Bordetella pertussis mmsB 3-hydroxyisobutyrate dehydrogenase

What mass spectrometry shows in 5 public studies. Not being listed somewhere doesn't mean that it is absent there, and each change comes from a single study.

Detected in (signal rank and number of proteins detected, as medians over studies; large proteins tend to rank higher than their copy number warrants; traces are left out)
- cultured cells [no. 400 of 1500 (4 studies, 340 to 660)]

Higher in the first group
- hfq deletion vs wild type, both in iron-depleted medium [Bordetella pertussis Tohama I cultured in Steiner-Scholte medium]: 3.8x (n=4)
- 26 h vs 22 h of batch culture [Bordetella pertussis Tohama I cells from batch bioreactor cultures in chemically defined Stainer-Scholte-derived medium]: 1.6x (n=3)

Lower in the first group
- iron-depleted vs iron-replete medium, wild type [Bordetella pertussis Tohama I cultured in Steiner-Scholte medium]: 3.3x (n=4)